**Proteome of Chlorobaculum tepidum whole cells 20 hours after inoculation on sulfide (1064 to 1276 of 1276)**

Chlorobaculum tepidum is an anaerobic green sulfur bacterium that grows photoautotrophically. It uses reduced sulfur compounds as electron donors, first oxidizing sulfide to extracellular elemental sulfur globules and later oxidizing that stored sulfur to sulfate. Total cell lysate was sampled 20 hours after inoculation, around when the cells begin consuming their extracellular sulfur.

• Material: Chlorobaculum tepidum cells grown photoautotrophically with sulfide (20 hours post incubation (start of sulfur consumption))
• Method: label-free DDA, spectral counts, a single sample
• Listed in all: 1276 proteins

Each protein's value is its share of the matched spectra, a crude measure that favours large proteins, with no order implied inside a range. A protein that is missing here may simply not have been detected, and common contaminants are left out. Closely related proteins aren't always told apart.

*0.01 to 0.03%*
gene,name
acyP,Acylphosphatase
blc,Outer membrane lipoprotein Blc
cbiDJ,Cobalt-precorrin-5B C(1)-methyltransferase
cbiL,Precorrin-2 C20-methyltransferase
comA2,ComA2 protein
cpsG,Cold shock-like protein CspG
crtC,Hydroxyneurosporene dehydrogenase
CT0061,Protein BatD
CT0062,VWFA domain-containing protein
CT0082,Putative pre-16S rRNA nuclease
CT0108,Sigma-54-dependent transcriptional regulator
CT0114,Indolepyruvate oxidoreductase subunit IorA
CT0122,DUF1997 domain-containing protein
CT0169,"Oxidoreductase, short-chain dehydrogenase/reductase family"
CT0179,AraC effector-binding domain-containing protein
CT0183,Transport permease protein
CT0184,"ABC-type drug export system, ATP-binding protein"
CT0194,DNA-binding response regulator
CT0195,histidine kinase
CT0209,D-glycero-beta-D-manno-heptose 1-phosphate adenylyltransferase
CT0211,"Acyltransferase, HtrB/MsbB family"
CT0224,Glycosyl transferase
CT0225,Glycosyl transferase
CT0251,"UDP-N-acetylglucosamine pyrophosphorylase, putative"
CT0328,Polymerase/histidinol phosphatase N-terminal domain-containing protein
CT0345,Nitroreductase family protein
CT0363,"Membrane protein, putative"
CT0383,"Methyltransferase, putative"
CT0397,Uncharacterized protein
CT0421,Mg-protoporphyrin IX chelatase
CT0422,"CobN protein, putative"
CT0423,"Receptor, putative"
CT0499,P-II family protein
CT0517,Tia invasion determinant-related protein
CT0525,Rrf2 family protein
CT0572,Pentapeptide repeat family protein
CT0600,YbhB/YbcL family Raf kinase inhibitor-like protein
CT0622,"Transcriptional regulator, NusG/RfaH family"
CT0648,"RNA polymerase sigma-70 factor, ECF subfamily"
CT0668,"ABC transporter, ATP-binding protein"
CT0680,Uncharacterized protein
CT0681,Uncharacterized protein
CT0686,CARDB domain-containing protein
CT0720,"Serine cycle enzyme, putative"
CT0763,coproporphyrin ferrochelatase
CT0898,Phosphate transport system permease protein PstA
CT0939,threonine-phosphate decarboxylase
CT0985,P-II family protein
CT1038,CBS domain protein
CT1043,Fumarylacetoacetate hydrolase family protein
CT1074,FAD:protein FMN transferase
CT1080,DUF3298 domain-containing protein
CT1134,pre-crRNA processing endonuclease
CT1174,"Thiamine-phosphate pyrophosphorylase, putative"
CT1178.1,AB hydrolase-1 domain-containing protein
CT1194,DUF3109 family protein
CT1201,DUF2934 domain-containing protein
CT1232,"Geranylgeranyl hydrogenase BchP, putative"
CT1255,SpoU rRNA methylase family protein
CT1294,"Lipoprotein, putative"
CT1342,"Lipoate-protein ligase A, putative"
CT1409,Uncharacterized protein
CT1519,DUF4136 domain-containing protein
CT1579,SHOCT domain-containing protein
CT1631,"Peptide ABC transporter, permease protein"
CT1645,"Peptide ABC transporter, ATP-binding protein"
CT1658,Lipoprotein
CT1692,Predicted 3'-5' exonuclease PolB-like domain-containing protein
CT1697,BchE/P-methylase family
CT1770,Lipoprotein
CT1771,"Oxidoreductase, short chain dehydrogenase/reductase family"
CT1811,"Sec-independent protein translocase protein TatD, putative"
CT1837,TPR domain protein
CT1879,DUF559 domain-containing protein
CT1883,YbaK/aminoacyl-tRNA synthetase-associated domain-containing protein
CT1948,DNA polymerase III subunit delta
CT1949,NAD-dependent epimerase/dehydratase family protein/3-beta hydroxysteroid dehydrogenase/isomerase family protein
CT1972,"CRISPR-associated protein, CT1972 family"
CT2000,CBS domain protein
CT2016,Mechanosensitive ion channel family protein
CT2051,DUF1997 domain-containing protein
CT2056,"Mannose-1-phosphate guanylyltransferase, putative"
CT2069,Uncharacterized protein
CT2137,Heptosyltransferase
CT2139,Fido domain-containing protein
CT2146,Iron-sulfur cluster-binding protein
CT2159,"Mannose-1-phosphate guanylyltransferase, putative"
CT2196,EntD/Gsp/HetI/Sfp family protein
CT2212,Uncharacterized N-acetyltransferase CT2212
CT2224,chorismate mutase
CT2253,IrrE N-terminal-like domain-containing protein
CT2274,YecA family protein
CT2278,VWFA domain-containing protein
CT2280,Uncharacterized protein
cydC,"ABC transporter, ATP-binding protein CydC"
dacA,D-alanyl-D-alanine carboxypeptidase
dprA,"DprA/SMF protein, putative DNA processing factor"
dut,Deoxyuridine 5'-triphosphate nucleotidohydrolase
folP,Dihydropteroate synthase
gdhA,Glutamate dehydrogenase
glpK,Glycerol kinase
gmhB,"D-glycero-D-manno-heptose-1,7-bisphosphate 7-phosphatase"
hdhA,7-alpha-hydroxysteroid dehydrogenase
hydB-1,"Hydrogenase/sulfur reductase, beta subunit"
hydG-1,"Hydrogenase/sulfur reductase, gamma subunit"
hypB,Hydrogenase accessory protein HypB
kdsB,3-deoxy-manno-octulosonate cytidylyltransferase
kdtA,3-deoxy-D-manno-octulosonic acid transferase
lnt,Apolipoprotein N-acyltransferase
lpxB,Lipid-A-disaccharide synthase
lpxK,Tetraacyldisaccharide 4'-kinase
menE,O-succinylbenzoic acid--CoA ligase
mraZ,Transcriptional regulator MraZ
mreB-2,Cell shape-determining protein MreB
nfeD,NfeD protein
nifA,Nitrogen fixation specific regulatory protein nifA
pabA,Para-aminobenzoate/anthranilate synthase glutamine amidotransferase
prmC,Release factor glutamine methyltransferase
recD,RecBCD enzyme subunit RecD
recR,Recombination protein RecR
rfbD,dTDP-4-dehydrorhamnose reductase
ribE,Riboflavin synthase
rlpA-2,Probable endolytic peptidoglycan transglycosylase RlpA
rpsN,Small ribosomal subunit protein uS14
scpB,Segregation and condensation protein B
sdhB,"Succinate dehydrogenase, iron-sulfur protein"
sixA,Phosphohistidine phosphatase SixA
thiD,hydroxymethylpyrimidine kinase
uppS,Isoprenyl transferase
uvrC,UvrABC system protein C

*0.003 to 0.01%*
gene_name,protein
aat,Leucyl/phenylalanyl-tRNA--protein transferase
ald,Alanine dehydrogenase
argR,Arginine repressor
atpD1,ATP synthase subunit beta 1
cbiN,Cobalt transport protein CbiN
comF,Competence protein
csmE,Chlorosome protein E
CT0100,THUMP-like domain-containing protein
CT0110,"Aminotransferase, class I"
CT0212,TOD1/MUCI70 glycosyltransferase-like domain-containing protein
CT0273,Polysaccharide biosynthesis protein
CT0274,Carbon-nitrogen hydrolase family protein
CT0295,"DNA-binding protein HU-alpha, putative"
CT0317,Glycosyl transferase
CT0324,"D-alanyl-D-alanine carboxypeptidease, putative"
CT0327,"ABC transporter, permease protein"
CT0458,AMP nucleosidase
CT0472,Putative nickel-responsive regulator
CT0514,Rhodanese domain-containing protein
CT0528,Uncharacterized protein
CT0541,CBS domain protein
CT0575,Uncharacterized protein
CT0576,"NAD(P)-dependent cholesterol dehydrogenase, putative"
CT0595,"RNA 2',3'-cyclic phosphodiesterase"
CT0599,DUF2721 domain-containing protein
CT0656,DNA-binding response regulator
CT0663,UPF0301 protein CT0663
CT0707,PPC domain-containing protein
CT0716,"Glutathione-regulated potassium-efflux system protein KefC, putative"
CT0732,Cell division protein ZapA
CT0742,Probable membrane transporter protein
CT0786,Zinc metallopeptidase
CT0812,"Transcriptional regulator, ArsR family"
CT0814,Nitroreductase domain-containing protein
CT0821,BrnT family toxin
CT0937,"5,6-dimethylbenzimidazole synthase"
CT0967,Phospholipid/glycerol acyltransferase domain-containing protein
CT0972,"Anti-anti-sigma factor, putative"
CT1000,Ribonuclease II family protein
CT1048,5-formyltetrahydrofolate cyclo-ligase
CT1102,ABC transporter permease
CT1168,"Carbohydrate kinase, PfkB family"
CT1214,Putative 5'(3')-deoxyribonucleotidase
CT1221,YknX-like C-terminal permuted SH3-like domain-containing protein
CT1253,"Hydrolase, alpha/beta hydrolase fold family"
CT1335,DUF2141 domain-containing protein
CT1365,GDP-mannose pyrophosphatase
CT1455,Ferric uptake regulation protein
CT1502,Bche/P-methylase family protein
CT1561,HTH cro/C1-type domain-containing protein
CT1583,TonB family protein
CT1629,TPR domain protein
CT1723,Lipoprotein
CT1733,N-acetyltransferase domain-containing protein
CT1737,Transcriptional regulator MntR
CT1835,Heavy-metal-associated domain family protein
CT1876,Glutamate--cysteine ligase
CT1997,HTH cro/C1-type domain-containing protein
CT2010,Heme chaperone HemW
CT2060,histidine kinase
CT2225,NYN domain-containing protein
dedA,DedA protein
feoA-2,Ferrous iron transport protein A
gmhA,Phosphoheptose isomerase
hypF,Carbamoyltransferase
lgt,Phosphatidylglycerol--prolipoprotein diacylglyceryl transferase
lolD2,Lipoprotein-releasing system ATP-binding protein LolD 2
maf,dTTP/UTP pyrophosphatase
menH,"Putative 2-succinyl-6-hydroxy-2,4-cyclohexadiene-1-carboxylate synthase"
modA-2,"Molybdenum ABC transporter, periplasmic molybdenum-binding protein"
nadD,Probable nicotinate-nucleotide adenylyltransferase
pucC,PucC protein
rnhA,Ribonuclease H
rodA,Peptidoglycan glycosyltransferase RodA
rpmI,Large ribosomal subunit protein bL35
rsmI,Ribosomal RNA small subunit methyltransferase I
smpB,SsrA-binding protein
spoU,tRNA (guanosine(18)-2'-O)-methyltransferase
sun,16S rRNA (cytosine(967)-C(5))-methyltransferase
surE,5'-nucleotidase SurE
tadA,tRNA-specific adenosine deaminase
thiF,Molybdopterin-synthase adenylyltransferase
trmD,tRNA (guanine-N(1)-)-methyltransferase